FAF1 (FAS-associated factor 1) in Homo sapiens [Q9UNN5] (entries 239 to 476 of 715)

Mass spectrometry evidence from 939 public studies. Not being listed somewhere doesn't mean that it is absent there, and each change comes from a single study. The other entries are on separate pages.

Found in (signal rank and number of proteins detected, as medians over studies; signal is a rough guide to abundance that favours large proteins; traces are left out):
  HEL cells — no. 2000 of 5500 (1 study)
  hematopoietic stem cells — no. 1600 of 3500 (1 study)
  HPAC cells — no. 2100 of 6100 (1 study)
  OCI-AML5 cells — no. 2100 of 5900 (1 study)
  LOUCY cells — no. 1700 of 3600 (1 study)
  leukemic stem/progenitor cells — no. 2400 of 7800 (1 study)
  mobilized peripheral blood CD34+ cells — no. 2500 of 8300 (1 study)
  MV4-11 cells — no. 2300 of 6700 (5 studies, 1900 to 2700)
  OCI-AML3 cells — no. 1800 of 4300 (3 studies, 1000 to 2500)
  3D bone model — no. 1600 of 3300 (1 study)
  pelvis — no. 2100 of 5400 (1 study)
  articular chondrocytes — no. 2400 of 7200 (1 study)
  induced pluripotent stem cells — no. 2400 of 7500 (16 studies, middle half 1800 to 3100)
  RKO cells — no. 2200 of 5900 (7 studies, 1200 to 2500)
  neural progenitor cells — no. 2400 of 7300 (3 studies, 2000 to 2700)
  esophagus — no. 2100 of 5800 (3 studies, 2100 to 3400)
  colon cancer cells — no. 2200 of 6100 (1 study)
  Calu-3 cells — no. 2400 of 7400 (2 studies, 1700 to 3200)
  D283 Med cells — no. 2800 of 9600 (1 study)
  stem cell-derived cerebral organoids — no. 2100 of 5600 (1 study)
  urothelial tumor cells — no. 1700 of 3700 (1 study)
  ALL-SIL cells — no. 1600 of 3300 (1 study)
  MRC-5 cells (Homo sapiens with Simian adenovirus Y25 with Severe acute respiratory syndrome coronavirus 2) — no. 2200 of 5900 (1 study)
  CCRF-CEM cells — no. 1700 of 3600 (1 study)
  AML cells — no. 2200 of 5800 (4 studies, 1100 to 3200)
  bladder cancer cell lines — no. 2000 of 4900 (1 study)
  iPSC-derived macrophages — no. 2400 of 7200 (2 studies, 2200 to 2700)
  T-REx-293 cells — no. 2400 of 7100 (2 studies, 1900 to 2900)
  HCC1937 cells — no. 1800 of 4100 (1 study)
  A1847 cells — no. 1900 of 4400 (1 study)
  platelets — no. 1700 of 3500 (3 studies, 1500 to 1900)
  NB1 cells — no. 2600 of 8300 (2 studies, 2500 to 2700)
  liver sinusoidal endothelial cells — no. 2400 of 6800 (1 study)
  NCI-H2030 cells — no. 2100 of 5600 (2 studies, 2100 to 2200)
  breast tumor — no. 2000 of 4900 (3 studies, 1900 to 2100)
  OCI-AML2 cells — no. 2100 of 5200 (2 studies, 1700 to 2500)
  Huh7 cells (Homo sapiens with SARS coronavirus) — no. 2300 of 6500 (1 study)
  PANC-1 and stellate cell co-culture — no. 1300 of 2000 (1 study)
  Huh7 cells (Homo sapiens with Severe acute respiratory syndrome coronavirus 2) — no. 2200 of 5900 (2 studies, 2100 to 2300)
  HFFF-TERT fibroblasts (Homo sapiens with human cytomegalovirus) — no. 2200 of 5800 (1 study)
  SKM-1 cells — no. 2200 of 6000 (1 study)
  cortical organoids — no. 2000 of 4900 (4 studies, 1400 to 2300)
  T cells — no. 1800 of 3700 (5 studies, 1500 to 2600)
  LM3 cells — no. 2100 of 5300 (1 study)
  HFFF-TERT fibroblasts (Homo sapiens with Human betaherpesvirus 5) — no. 2400 of 7000 (2 studies, 1600 to 3300)
  UMRC-2 cells — no. 1400 of 2400 (1 study)
  HPB-ALL cells — no. 1700 of 3200 (1 study)
  enteroids — no. 2300 of 6300 (1 study)
  KM12SM cells — no. 2400 of 6700 (1 study)
  embryonic stem cells — no. 2500 of 7200 (5 studies, 2000 to 3400)
  bone marrow mesenchymal stem cells — no. 2200 of 5500 (2 studies, 1900 to 2500)
  MRC-5 cells — no. 2000 of 4700 (2 studies, 1900 to 2100)
  patient-derived tumoroids — no. 2400 of 6600 (1 study)
  melanoma — no. 2500 of 7300 (3 studies, 1900 to 3100)
  placenta barrier model — no. 2500 of 7000 (1 study)
  trophoblast stem cells — no. 2100 of 5200 (2 studies, 2100 to 2200)
  Huh7 cells — no. 2600 of 7600 (7 studies, 1200 to 3500)
  HPNE cells — no. 2100 of 4900 (1 study)
  IMR-90 cells — no. 2600 of 7500 (1 study)
  iPSC-derived neurons — no. 2400 of 6800 (6 studies, 1900 to 3200)
  HMEC-1 cells — no. 1700 of 3300 (1 study)
  HGEK-16 gingival keratinocytes (Homo sapiens with Aggregatibacter aphrophilus) — no. 1700 of 3300 (1 study)
  cerebral cortex — no. 2200 of 5600 (3 studies, 1600 to 3100)
  BEAS-2B cells — no. 2100 of 5100 (2 studies, 1500 to 2800)
  naive pluripotent stem cells — no. 2000 of 4300 (1 study)
  HCT116 cells — no. 2300 of 6000 (25 studies, middle half 1800 to 2500)
  MCF10A cells — no. 2500 of 6800 (6 studies, 1300 to 3500)
  MUTZ-3 cells — no. 1900 of 4200 (1 study)
  KG-1 cells — no. 2300 of 6000 (1 study)
  brain endothelial cells — no. 2800 of 8500 (1 study)
  SK-MEL-239 cells — no. 2100 of 4700 (1 study)
  fibroblasts (Homo sapiens with Human betaherpesvirus 5) — no. 2500 of 6900 (1 study)
  SK-OV-3 cells — no. 2100 of 4800 (3 studies, 2000 to 2300)
  VCaP cells — no. 2400 of 6300 (2 studies, 2100 to 2700)
  MDA-MB-415 cells — no. 1900 of 4000 (1 study)
  triple-negative breast cancer cells — no. 1400 of 2300 (1 study)
  brain — no. 2100 of 4700 (5 studies, 1200 to 2500)
  CaOV3 cells — no. 2200 of 5000 (1 study)
  HFFF2 cells (Homo sapiens with Human betaherpesvirus 5) — no. 2500 of 6800 (1 study)
  ovarian tumor — no. 2700 of 8100 (2 studies, 2700 to 2800)
  SEM cells — no. 2700 of 8100 (1 study)
  pelvis bone marrow — no. 2200 of 5500 (1 study)
  OMM2.5 cells — no. 1800 of 3400 (1 study)
  aortic endothelial cells — no. 2800 of 8600 (1 study)
  NCI-H23 cells — no. 2200 of 5400 (2 studies, 1500 to 3000)
  Caco-2 cells — no. 2300 of 5700 (4 studies, 1800 to 2800)
  OKF6/TERT1 cells — no. 2000 of 4100 (1 study)
  AMO-1 cells — no. 1900 of 3900 (2 studies, 1800 to 2000)
  tumor — no. 2400 of 6200 (1 study)
  PL45 cells — no. 1500 of 2500 (1 study)
  LS174T cells — no. 2100 of 4700 (2 studies, 1900 to 2300)
  colorectal adenoma — no. 2200 of 5200 (2 studies, 2100 to 2300)
  A431/CCKBR cells — no. 1800 of 3500 (1 study)
  HEK293T cells (Homo sapiens with Severe acute respiratory syndrome coronavirus 2) — no. 2200 of 5200 (1 study)
  exocrine pancreas — no. 2300 of 5800 (2 studies, 2100 to 2600)
  SD-1 cells — no. 2300 of 5700 (1 study)
  A549 cells — no. 2500 of 6700 (22 studies, middle half 2200 to 2700)
  IMR-32 cells — no. 1700 of 3200 (1 study)
  cerebral organoids — no. 2500 of 6800 (5 studies, 1300 to 3000)
  DU145 cells — no. 2400 of 6200 (2 studies, 2300 to 2500)
  IGROV1 cells — no. 2200 of 5200 (1 study)
  SU-DIPGXIII cells — no. 1600 of 2600 (1 study)
  SW480 cells — no. 2600 of 6900 (7 studies, 1800 to 3400)
  HGEK-16 gingival keratinocytes (Homo sapiens with Aggregatibacter actinomycetemcomitans) — no. 1800 of 3300 (1 study)
  cholangiocytes — no. 2700 of 7500 (1 study)
  brain organoids (Homo sapiens with Oropouche virus) — no. 2300 of 5200 (1 study)
  MCF-7 cells — no. 2500 of 6400 (19 studies, middle half 2200 to 3000)
  NB4 cells — no. 2400 of 6000 (1 study)
  Caki-1 cells — no. 1500 of 2200 (1 study)
  cultured adipocytes — no. 2400 of 6000 (1 study)
  HFF-1 cells — no. 2700 of 7200 (2 studies, 2500 to 2800)
  MDA-MB-435 cells — no. 1400 of 2000 (1 study)
  pancreatic islets — no. 2400 of 5800 (2 studies, 2000 to 2800)
  HCCLM3 cells — no. 2400 of 5800 (1 study)
  A549-ACE2 cells (Homo sapiens with Severe acute respiratory syndrome-related coronavirus) — no. 2200 of 4800 (1 study)
  iPS cells — no. 2100 of 4300 (3 studies, 2000 to 2600)
  CA1 region of hippocampus — no. 2300 of 5300 (1 study)
  heart — no. 2100 of 4300 (2 studies, 1700 to 2500)
  skin — no. 2300 of 5200 (3 studies, 2000 to 3300)
  KCNR cells — no. 3000 of 8700 (1 study)
  HK-2 cells (Homo sapiens with Severe acute respiratory syndrome coronavirus 2) — no. 2100 of 4300 (1 study)
  iPSC-derived astrocytes (Homo sapiens with JC polyomavirus) — no. 2800 of 7600 (1 study)
  colon organoids — no. 2400 of 5400 (2 studies, 1800 to 2900)
  gingival crevicular fluid (Homo sapiens with microbial community) — no. 1600 of 2500 (1 study)
  dermal lymphatic endothelial cells — no. 2200 of 4600 (1 study)
  iPSC-derived astrocytes — no. 2700 of 6800 (4 studies, 1800 to 3300)
  pericytes (Homo sapiens with Human immunodeficiency virus 1 with Severe acute respiratory syndrome coronavirus 2) — no. 2600 of 6500 (1 study)
  SW1990 cells — no. 2700 of 7000 (1 study)
  limbal epithelial stem cells — no. 2100 of 4100 (1 study)
  DLD-1 cells — no. 2200 of 4600 (7 studies, 1800 to 2400)
  GP2d cells — no. 2600 of 6200 (1 study)
  pericytes (Homo sapiens with Severe acute respiratory syndrome coronavirus 2) — no. 2600 of 6500 (1 study)
  pancreatic stroma — no. 2400 of 5300 (1 study)
  A549 cells (Homo sapiens with Severe acute respiratory syndrome coronavirus 2) — no. 2500 of 6000 (2 studies, 2000 to 3000)
  pancreas — no. 2600 of 6200 (3 studies, 2400 to 2600)
  meibomian gland carcinoma cells — no. 2000 of 3800 (1 study)
  skull — no. 2100 of 4200 (2 studies)
  pericytes — no. 2600 of 6500 (1 study)
  astrocytes — no. 1800 of 3200 (2 studies, 1400 to 2300)
  dermal fibroblasts — no. 2500 of 5800 (5 studies, 1500 to 3900)
  Ishikawa cells — no. 2400 of 5400 (2 studies, 2300 to 2500)
  HSB-2 cells — no. 1900 of 3300 (1 study)
  colon goblet cells — no. 2700 of 6800 (1 study)
  CD34+ hematopoietic stem/progenitor cells — no. 2700 of 7000 (1 study)
  BE(2)-C cells — no. 2800 of 7400 (1 study)
  prostate tumor orthograft (Homo sapiens with Mus musculus) — no. 1800 of 3000 (1 study)
  RD cells — no. 2900 of 7700 (2 studies, 2700 to 3100)
  SIG-M5 cells — no. 2500 of 5800 (1 study)
  QBI-293 cells — no. 2800 of 7000 (1 study)
  telencephalic organoids — no. 2500 of 5900 (1 study)
  HGEK-16 gingival keratinocytes (Homo sapiens with Aggregatibacter aphrophilus with Aggregatibacter actinomycetemcomitans) — no. 1900 of 3300 (1 study)
  SeAx cells — no. 2000 of 3500 (1 study)
  iPSC-derived cardiomyocyte differentiation culture — no. 2200 of 4400 (1 study)
  PEO1 cells — no. 2600 of 6300 (1 study)
  left ventricle — no. 2500 of 5600 (4 studies, 1900 to 3000)
  Huh7 cells (Homo sapiens with MERS coronavirus) — no. 2800 of 6900 (1 study)
  synovial membrane — no. 2800 of 7000 (1 study)
  HPAF-II cells — no. 2400 of 4900 (1 study)
  liver endothelial cells — no. 3100 of 8400 (1 study)
  myocardium — no. 2600 of 6000 (1 study)
  EBC-1 cells — no. 2800 of 7100 (1 study)
  OVCAR-3 cells — no. 3200 of 8700 (2 studies, 3100 to 3200)
  HFFF2 cells — no. 2800 of 6700 (1 study)
  kidney endothelial cells — no. 3100 of 8500 (1 study)
  UPMM3 cells — no. 1900 of 3200 (1 study)
  gastric cancer cell lines — no. 3000 of 7500 (1 study)
  temporal cortex — no. 2400 of 4800 (2 studies, 2100 to 2700)
  CD8+ CAR-T cells — no. 2700 of 6400 (1 study)
  keratinocytes — no. 2200 of 4200 (4 studies, 1300 to 2600)
  peripheral blood AML blasts — no. 2600 of 5500 (1 study)
  SUIT-2 cells — no. 1700 of 2500 (1 study)
  pancreatic duct-like organoids — no. 2400 of 5000 (2 studies, 2300 to 2600)
  HCT-15 cells — no. 2600 of 5900 (2 studies, 2100 to 3200)
  thymus — no. 1900 of 3100 (1 study)
  AML blasts — no. 2600 of 5800 (2 studies, 2200 to 3000)
  right atrium — no. 2500 of 5200 (2 studies, 2200 to 2800)
  Huh-7 Lunet cells — no. 1800 of 2700 (1 study)
  JeKo-1 cells — no. 2600 of 5500 (1 study)
  diffuse intrinsic pontine glioma cells — no. 2100 of 3800 (1 study)
  neutrophils — no. 2200 of 3900 (2 studies, 1500 to 2900)
  KM12C cells — no. 2900 of 6800 (1 study)
  hippocampus — no. 2500 of 5000 (2 studies, 2400 to 2500)
  kidney cortex — no. 2700 of 6200 (1 study)
  WPMY-1 cells — no. 1900 of 3100 (1 study)
  CD4+ T cells — no. 3100 of 7700 (2 studies, 2000 to 4100)
  HGEK-16 gingival keratinocytes — no. 1900 of 3100 (1 study)
  differentiated neural progenitor cells — no. 2700 of 5900 (1 study)
  ARPE-19 cells — no. 2800 of 6600 (2 studies, 2600 to 3100)
  UPMD2 cells — no. 2000 of 3200 (1 study)
  HepG2 cells — no. 2900 of 6700 (17 studies, middle half 2400 to 3300)
  HLE-B3 cells — no. 2400 of 4600 (1 study)
  CD4+ CAR-T cells — no. 2500 of 5100 (1 study)
  JSQ-3 cells — no. 2000 of 3300 (1 study)
  endothelial colony forming cells — no. 3200 of 8300 (1 study)
  SKOV3-IP1 cells — no. 2800 of 6300 (1 study)
  SCC61 cells — no. 2000 of 3300 (1 study)
  lung endothelial cells — no. 3300 of 8500 (1 study)
  embryoid bodies — no. 3000 of 7200 (1 study)
  glioblastoma cells — no. 2900 of 6800 (4 studies, 2000 to 3900)
  nasal epithelium ALI culture (Homo sapiens with Severe acute respiratory syndrome coronavirus 2) — no. 2300 of 4300 (1 study)
  nasal epithelium ALI culture — no. 2300 of 4300 (1 study)
  substantia nigra — no. 2500 of 5000 (2 studies)
  breast — no. 2900 of 6600 (2 studies, 2400 to 3300)
  RCC4 cells — no. 2800 of 6300 (1 study)
  HFF-1 cells (Homo sapiens with Human betaherpesvirus 5) — no. 2500 of 5100 (1 study)
  thyroid gland — no. 2300 of 4100 (2 studies, 1900 to 2700)
  KM12L4a cells — no. 2700 of 5600 (1 study)
  HUVEC — no. 2900 of 6500 (5 studies, 2800 to 4000)
  SK-HEP-1 cells — no. 2200 of 3600 (1 study)
  iPSC-derived dopaminergic neurons — no. 3400 of 8800 (1 study)
  Caco-2 cells (Homo sapiens with Severe acute respiratory syndrome coronavirus 2) — no. 2600 of 5100 (4 studies, 2500 to 2800)
  cardiac microtissues — no. 1900 of 2800 (1 study)
  OE19 cells — no. 2100 of 3200 (1 study)
  anterior lens capsule — no. 2700 of 5500 (1 study)
  transplanted colon organoids — no. 2500 of 4700 (1 study)
  lung — no. 3100 of 7300 (4 studies, 2500 to 3900)
  rectal cancer — no. 2300 of 4000 (1 study)
  midbrain organoids — no. 2400 of 4400 (2 studies, 1500 to 3300)
  blood outgrowth endothelial cells — no. 3300 of 8300 (1 study)
  foreskin fibroblasts — no. 3100 of 7200 (1 study)
  Capan-2 cells — no. 2600 of 4900 (1 study)
  jejunal mucosa — no. 2900 of 6400 (1 study)
  MOLT-16 cells — no. 2100 of 3400 (1 study)
  blood — no. 2100 of 3400 (1 study)
  skin fibroblasts — no. 2400 of 4300 (6 studies, 1200 to 3800)
  peripheral blood leukemia cells — no. 2800 of 5600 (3 studies, 2500 to 2800)
  lung microvascular endothelial cells — no. 2500 of 4600 (1 study)
  ERα-CALUX cells — no. 2500 of 4700 (1 study)
  CD8+ T cells — no. 2000 of 2900 (1 study)
  iPSC-derived microglia — no. 3000 of 6700 (2 studies, 2400 to 3600)
  cardiac organoids — no. 3000 of 6600 (1 study)
  memory T cells — no. 2800 of 5500 (1 study)
  double-positive cells — no. 2800 of 5800 (1 study)
  A549 cells (Homo sapiens with Influenza A virus) — no. 3100 of 7100 (4 studies, 2600 to 3500)
  AGS cells — no. 3000 of 6400 (2 studies, 2400 to 3600)
  Huh7 xenograft tumor (Homo sapiens with Mus musculus) — no. 2500 of 4400 (1 study)
  TIG-3 cells — no. 3100 of 6700 (1 study)
  lung adenocarcinoma cells — no. 3200 of 7100 (2 studies)